# Mus musculus Collagen, type VI, alpha 3 (Col6a3)

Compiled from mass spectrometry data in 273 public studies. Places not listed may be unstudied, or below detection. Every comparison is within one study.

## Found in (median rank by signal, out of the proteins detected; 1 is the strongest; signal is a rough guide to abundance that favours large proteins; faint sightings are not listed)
ear dermis; rank 1 of 2000 (1 study)
cornea; rank 1 of 880 (1 study)
cornea (Mus musculus with Homo sapiens); rank 1 of 830 (1 study)
tendon; rank 2 of 1200 (2 studies, 1 to 3)
forepaw; rank 4 of 3500 (1 study)
back skin; rank 6 of 3600 (1 study)
skin; rank 7 of 2700 (3 studies, 7 to 100)
back skin dermis; rank 6 of 1900 (1 study)
fibroblasts; rank 17 of 7900 (1 study)
hepatocellular carcinoma tumor; rank 9 of 1100 (1 study)
thoracic aorta; rank 18 of 4400 (2 studies, 14 to 22)
aortic arch; rank 9 of 1000 (2 studies, 8 to 10)
proximal colon; rank 24 of 5900 (1 study)
periodontal ligament; rank 9 of 500 (1 study)
carotid artery; rank 7 of 300 (1 study)
aorta; rank 25 of 3200 (4 studies, 1 to 500)
gonadal white adipose tissue; rank 17 of 1000 (1 study)
nucleus pulposus; rank 35 of 4300 (1 study)
cecal submucosal edema; rank 26 of 2100 (1 study)
ileum (Mus musculus with Schistosoma mansoni); rank 25 of 1100 (1 study)
colon; rank 46 of 3300 (6 studies, 39 to 360)
seminal vesicle; rank 19 of 560 (1 study)
plantaris muscle; rank 14 of 300 (1 study)
superior mesenteric artery; rank 42 of 2400 (1 study)
ileum; rank 34 of 1600 (3 studies, 28 to 35)
distal colon; rank 70 of 6000 (1 study)
triceps brachii muscle; rank 50 of 2000 (1 study)
pancreatic ductal adenocarcinoma xenograft (Homo sapiens with Mus musculus); rank 61 of 2800 (1 study)
glomeruli; rank 120 of 9700 (1 study)
skin fibroblasts; rank 110 of 5400 (1 study)
mesangial cells; rank 94 of 3500 (1 study)
lacrimal gland; rank 62 of 1500 (1 study)
adipose tissue; rank 150 of 6500 (1 study)
stomach; rank 170 of 7700 (3 studies, 150 to 470)
right atrium; rank 150 of 5500 (1 study)
brown adipose tissue; rank 100 of 2600 (5 studies, 41 to 980)
NCU10K cells; rank 130 of 3600 (1 study)
subcutaneous white adipose tissue; rank 180 of 6100 (1 study)
kidney glomerulus; rank 210 of 8800 (1 study)
abscess interface (Mus musculus with Staphylococcus aureus); rank 120 of 2200 (1 study)
kidney cortex; rank 100 of 1800 (1 study)
3T3-L1 adipocytes; rank 150 of 3000 (1 study)
testis; rank 220 of 5900 (5 studies, 65 to 2800)
muscle; rank 150 of 2200 (2 studies, 55 to 250)
left atrium; rank 250 of 5500 (1 study)
gonadal white adipocytes; rank 300 of 7600 (1 study)
skeletal muscle fibers; rank 130 of 1500 (3 studies, 78 to 400)
lung; rank 300 of 5800 (13 studies, middle half 130 to 610)
kidney abscess (Mus musculus with Staphylococcus aureus); rank 180 of 2100 (1 study)
jejunum; rank 300 of 5500 (2 studies, 290 to 320)
skeletal muscle; rank 230 of 3200 (10 studies, middle half 92 to 510)
soleus muscle; rank 260 of 3900 (4 studies, 27 to 510)
heart; rank 260 of 3400 (26 studies, middle half 130 to 430)
gastrocnemius muscle; rank 320 of 4700 (2 studies, 270 to 360)
gonadal adipose tissue; rank 370 of 6400 (1 study)
quadriceps muscle; rank 270 of 3100 (3 studies, 47 to 470)
heart infarct border zone; rank 260 of 2900 (1 study)
tibialis anterior muscle; rank 220 of 2000 (3 studies, 130 to 270)
right ventricle; rank 360 of 4900 (3 studies, 150 to 570)
ML-1 cells; rank 430 of 7000 (1 study)
left ventricle; rank 360 of 4800 (3 studies, 160 to 760)
large intestine; rank 450 of 7300 (1 study)
thymus; rank 480 of 8000 (1 study)
blood myeloid cells; rank 460 of 6000 (1 study)
lung fibroblasts; rank 590 of 7100 (1 study)
circle of Willis; rank 480 of 4000 (1 study)
spleen; rank 670 of 7500 (5 studies, 64 to 1600)
tenocytes; rank 610 of 6200 (1 study)
small intestine; rank 430 of 2900 (2 studies, 270 to 600)
synovial fluid; rank 400 of 2000 (1 study)
podocytes; rank 560 of 3500 (1 study)
intestine; rank 740 of 6000 (4 studies, 140 to 1700)
TtT/GF cells; rank 460 of 2000 (1 study)
kidney; rank 780 of 5800 (13 studies, middle half 240 to 1000)
cardiomyocytes; rank 390 of 1400 (2 studies, 260 to 530)
liver; rank 780 of 5400 (37 studies, middle half 260 to 1200)
kidney tubules; rank 860 of 6100 (2 studies, 690 to 1000)
urine; rank 220 of 380 (2 studies, 63 to 380)
glomerular endothelial cells; rank 750 of 4000 (1 study)
rectus femoris muscle; rank 640 of 2700 (1 study)
bone marrow stromal cells; rank 360 of 800 (1 study)
cerebral microvessels; rank 620 of 2300 (1 study)
glomerulus; rank 940 of 5300 (2 studies, 720 to 1200)
embryonic fibroblasts; rank 1100 of 6500 (8 studies, middle half 810 to 2000)
pancreas; rank 1100 of 5300 (2 studies, 760 to 1300)
calvaria; rank 1200 of 4600 (1 study)
cortical astrocytes; rank 1500 of 6500 (1 study)
tail tendon; rank 880 of 2300 (1 study)
primary myoblasts; rank 1200 of 4100 (1 study)
pancreatic islets; rank 1600 of 5900 (3 studies, 220 to 4500)
cerebrospinal fluid; rank 930 of 1900 (3 studies, 860 to 950)
blood plasma; rank 730 of 1100 (3 studies, 600 to 860)
forearm bone; rank 1800 of 6400 (1 study)
kidney (Mus musculus with Mouse kidney parvovirus); rank 1000 of 2100 (1 study)
C2C12 cells; rank 2000 of 7200 (1 study)
Purkinje cells; rank 1200 of 2600 (1 study)
sperm; rank 1700 of 4700 (2 studies, 1700 to 1800)
forebrain; rank 2200 of 7600 (1 study)
bone marrow; rank 2100 of 6200 (3 studies, 730 to 2900)
medial prefrontal cortex; rank 1300 of 2400 (1 study)
spinal cord; rank 1700 of 3300 (1 study)
Pfa1 cells; rank 1900 of 4100 (1 study)
cerebral cortex; rank 2600 of 7500 (2 studies, 1400 to 3800)
olfactory bulb; rank 2100 of 4800 (2 studies, 1400 to 2900)
pelvis; rank 2500 of 6100 (1 study)
brain; rank 2500 of 6000 (12 studies, middle half 1600 to 3000)
cerebellum; rank 3200 of 6700 (2 studies, 2700 to 3700)
hippocampus; rank 3100 of 6200 (8 studies, middle half 2600 to 3900)
neocortex; rank 3000 of 5100 (1 study)
prefrontal cortex; rank 3200 of 6200 (3 studies, 1500 to 3300)
NSC-34 cells; rank 3400 of 6300 (1 study)
N9 microglia; rank 3500 of 6300 (1 study)
preMegE bone marrow progenitors; rank 2900 of 4200 (1 study)
splenic red pulp macrophages; rank 3600 of 6400 (1 study)
femur; rank 3600 of 6200 (1 study)
bone marrow-derived macrophages; rank 4100 of 7100 (2 studies, 3900 to 4300)
CD8+ T cells; rank 4300 of 7800 (2 studies, 4000 to 4700)
thalamus; rank 4600 of 8800 (1 study)

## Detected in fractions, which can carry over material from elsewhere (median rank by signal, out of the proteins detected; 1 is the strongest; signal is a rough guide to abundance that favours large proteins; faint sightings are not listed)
MC3T3-E1 cells, matrix vesicles; rank 1 of 1600 (1 study)
urinary bladder, integral membranes; rank 3 of 1800 (1 study)
adipocytes, extracellular vesicles; rank 3 of 1800 (1 study)
liver, decellularized extracellular matrix; rank 1 of 87 (1 study)
spleen, integral membranes; rank 6 of 2200 (1 study)
prostate dorsolateral lobe, extracellular matrix; rank 6 of 1200 (1 study)
MC3T3-E1 osteoblasts, extracellular vesicles; rank 6 of 650 (1 study)
skeletal muscle, integral membranes; rank 9 of 1100 (1 study)
intestine, integral membranes; rank 13 of 1900 (1 study)
lung, integral membranes; rank 16 of 2200 (1 study)
tail tendon, high salt/SDS extract; rank 12 of 1100 (1 study)
tail tendon, soluble fraction; rank 19 of 2600 (1 study)
liver, extracellular matrix; rank 20 of 2800 (1 study)
HEp3 xenograft tumor, extracellular matrix (Homo sapiens with Mus musculus); rank 7 of 180 (1 study)
dermal fibroblasts, culture medium; rank 17 of 510 (1 study)
kidney, decellularized extracellular matrix; rank 12 of 110 (1 study)
pancreas, soluble fraction; rank 77 of 4000 (1 study)
heart, integral membranes; rank 44 of 1100 (1 study)
small intestine, extracellular vesicles; rank 44 of 900 (1 study)
gonadal white adipocytes, culture medium; rank 130 of 6900 (1 study)
dermal fibroblasts, extracellular matrix; rank 24 of 180 (2 studies, 1 to 46)
9091 pancreatic cancer cells, culture medium; rank 100 of 2700 (1 study)
skeletal muscle, insoluble fraction; rank 88 of 1800 (1 study)
bone marrow neutrophils, neutrophil extracellular traps (Mus musculus with SFTS virus); rank 150 of 4200 (1 study)
lung, nuclear extract; rank 200 of 7400 (1 study)
brain endothelial cells, extracellular vesicles; rank 160 of 4900 (1 study)
C2C12 myotubes, culture medium; rank 87 of 1200 (1 study)
spinal cord, insoluble fraction; rank 160 of 3800 (1 study)
lung, insoluble fraction; rank 150 of 2000 (1 study)
kidney, integral membranes; rank 160 of 1700 (1 study)
brown adipose tissue, mitochondria; rank 250 of 2900 (2 studies, 210 to 280)
primary myoblasts, cytoplasm; rank 330 of 3800 (1 study)
heart left ventricle, soluble fraction; rank 370 of 3800 (1 study)
blood plasma, extracellular vesicles; rank 230 of 1500 (1 study)
kidney, nuclear extract; rank 530 of 7200 (1 study)
embryonic fibroblasts, culture medium; rank 210 of 1000 (1 study)
lung, soluble fraction; rank 350 of 1900 (1 study)
brain and spinal cord, myelin; rank 540 of 4400 (1 study)
heart, membranes; rank 430 of 2700 (1 study)
blood serum, VLDL; rank 260 of 960 (1 study)
B16-F1 cells, extracellular vesicles; rank 370 of 1500 (1 study)
B16-F1R2 cells, extracellular vesicles; rank 380 of 1500 (1 study)
B16-F10 cells, extracellular vesicles; rank 440 of 1500 (1 study)
brain endothelial cells, culture medium; rank 510 of 2000 (1 study)
heart, mitochondria; rank 710 of 3000 (1 study)
embryonic fibroblasts, membranes; rank 830 of 3700 (1 study)
gastrocnemius muscle, soluble fraction; rank 890 of 4300 (1 study)
brown adipocytes, mitochondria; rank 820 of 3200 (1 study)
liver, nucleus; rank 780 of 2800 (1 study)
C2C12 cells, cytoplasm; rank 1300 of 6900 (1 study)
liver, nuclear extract; rank 1300 of 6500 (1 study)

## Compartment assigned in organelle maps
plasma membrane; liver

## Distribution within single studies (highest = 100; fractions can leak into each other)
right atrium 100, left atrium 66, right ventricle 31, left ventricle 18
mesangial cells 100, podocytes 14, glomerular endothelial cells 10
kidney 100, liver 43, brain 14
kidney 100, liver 52, brain 19
stomach 100, subcutaneous white adipose tissue 95, lung 86, heart 40, down to brain 3
cerebellum 100, olfactory bulb 88, hippocampus 64, tectum 50, down to striatum 26

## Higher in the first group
angiotensin II infusion vs saline [aorta segments of adult male Apoe-/- mice]: 1.8-fold (n=48)
activated vs naive [primary B cells from mouse lymph nodes]: 1.8-fold (n=3)
4 weeks vs 1 week of age [brain of C57BL/6J mice]: 2.1-fold (n=9)
high-fat diet vs normal chow diet [interscapular brown adipose tissue of mice]: 1.5-fold (n=4)
Psme3 siRNA vs control luciferase siRNA [mouse C2C12 myoblast cells]: 1.5-fold (n=2)
Zbed6 knockout vs wild type [C2C12 mouse myoblast cells]: 1.7-fold
AICAR (0.5 mM, 6 h) vs untreated [conditioned serum-free medium of differentiated C2C12 myotubes]: 1.5-fold (n=5)
treated vs untreated [distal colon of mice]: 2-fold (n=8)
heterozygous Chchd10 mutant knock-in vs wild type [heart tissue of mice]: 1.4-fold (n=4)
Ant1 knockout vs wild type [hearts of C57BL/6J mice]: 2.5-fold (n=3)
AAV wild-type Rbm20 vs PBS, in wild-type mice [hearts of mice]: 1.5-fold (n=4)
Rbm20-R636Q homozygous (DCM) vs wild type, both given PBS [hearts of mice]: 1.6-fold (n=4)
Rbm20 R636Q knock-in vs wild type [NP-40 soluble fraction of left ventricles of 14-17 week old mice]: 1.5-fold (n=6)
unilateral ureteral obstruction vs sham operation [kidney of adult mice]: 3.6-fold (n=5)
hydrogen peroxide-induced senescence vs untreated [NIH 3T3 mouse fibroblasts]: 5.5-fold (n=4)
beta-cell Vps41 knockout vs floxed control [pancreatic islets of female mice]: 4.3-fold (n=3)
embryonic day 14.5 vs embryonic day 12.5 [laser-capture microdissected tail tendon bundles of C57BL/6 mouse embryos]: 56-fold (n=3)

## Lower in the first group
trametinib plus nintedanib (3 days) vs untreated [secreted proteins in concentrated culture supernatant of mouse 9091 pancreatic cancer cells]: 4.3-fold (n=3)
trametinib plus nintedanib (7 days) vs untreated [secreted proteins in concentrated culture supernatant of mouse 9091 pancreatic cancer cells]: 6-fold (n=3)
anti-IgM + anti-CD40 (40 h) vs naive [B cells purified from lymph nodes of adult C57BL/6 mice]: 6.7-fold (n=3)
5 days after Trypanosoma brucei brucei infection vs before infection, in haptoglobin-knockout mice [blood plasma of haptoglobin-knockout mice]: 2.4-fold (n=4)
12 days after Trypanosoma brucei brucei infection vs before infection, in haptoglobin-knockout mice [blood plasma of haptoglobin-knockout mice]: 2.6-fold (n=3)
FOXK1 overexpression vs empty vector, both activated with CD3/CD28 for 24 h [primary CD4+ T cells from mice transduced with a Foxk1 vector vs primary CD4+ T cells from mice transduced with an empty vector]: 1.8-fold (n=4)
CD3/CD28 activation for 48 h vs non-stimulated, empty vector [primary CD4+ T cells from mice transduced with an empty vector]: 1.8-fold (n=4)
CYLD-deficient vs wild-type, day 4 of reprogramming [mouse embryonic fibroblasts and early iPSC colonies during reprogramming with Yamanaka factors]: 1.7-fold (n=3)
day 3 vs day 0 of reprogramming, CYLD-deficient [mouse embryonic fibroblasts and early iPSC colonies during reprogramming with Yamanaka factors]: 1.6-fold (n=3)
200 nM halofuginone (5 h) vs untreated, in eIF2α S/S cells [mouse embryonic fibroblasts with wild-type eIF2α (S/S)]: 1.7-fold (n=2)
old vs young mice, both on ad libitum diet [skeletal muscle of mice]: 1.6-fold (n=3)
Col6a3 exon 3 knockout vs wild type [skin of Col6a3 exon 3 knockout mouse model and wild-type littermates]: quantified only in wild type (n=5)
oim/oim vs wild type, C57BL/6J background [tail tendon of 18-week-old female C57BL/6J mice, high-salt and SDS extract fraction]: 2.6-fold (n=3)

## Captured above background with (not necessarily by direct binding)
Twinkle-K320E-APEX2 vs empty vector [APEX2 proximity-labelling streptavidin pull-downs from mouse C2C12 myoblasts]: 2.4-fold (n=3)
BMAL1 pull-down vs IgG, nucleolar fraction at ZT8 [pull-downs from nucleolar fractions of livers of wild-type mice vs pull-downs from pooled nucleoplasmic and nucleolar fractions of livers of wild-type mice]: quantified only in BMAL1 NO ZT8 (n=4)

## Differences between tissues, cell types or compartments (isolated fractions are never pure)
brain capillary fraction vs whole brain lysate [Mus musculus]: 26-fold higher (n=4)
cerebellum vs frontal cortex [Mus musculus]: 2.1-fold higher (n=8)
kidney vs brain [Mus musculus]: 6.9-fold higher (n=2)
kidney vs brain [Mus musculus]: 5.2-fold higher (n=2)
kidney vs liver, ZT4 [Mus musculus nuclear extract]: 3.2-fold higher (n=3)
kidney vs liver, ZT7 [Mus musculus nuclear extract]: 5.3-fold higher (n=3)
kidney vs liver, ZT10 [Mus musculus nuclear extract]: 2-fold higher (n=3)
abscess vs cortex, 4 days post infection [Mus musculus]: 2.3-fold lower (n=3)
left atrium vs left ventricle [heart tissue of mice]: 3.6-fold higher (n=3)
liver vs brain [Mus musculus]: 3-fold higher (n=2)
liver vs brain [Mus musculus]: 2.7-fold higher (n=2)
lung vs liver, ZT7 [Mus musculus nuclear extract]: 10-fold higher (n=3)
lung vs liver, ZT10 [Mus musculus nuclear extract]: 23-fold higher (n=3)
mesangial cells vs endothelial cells [Mus musculus]: 10-fold higher (n=5)
right atrium vs right ventricle [heart tissue of mice]: 3.2-fold higher (n=3)

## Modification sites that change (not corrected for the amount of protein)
S1780 phosphorylation (E9PWQ3): dexamethasone vs untreated, both insulin-stimulated [mouse 3T3-L1 adipocytes differentiated in culture]: 2.2-fold lower (n=4)
S1780 phosphorylation (E9PWQ3): dexamethasone vs untreated, both unstimulated [mouse 3T3-L1 adipocytes differentiated in culture]: 1.8-fold lower (n=4)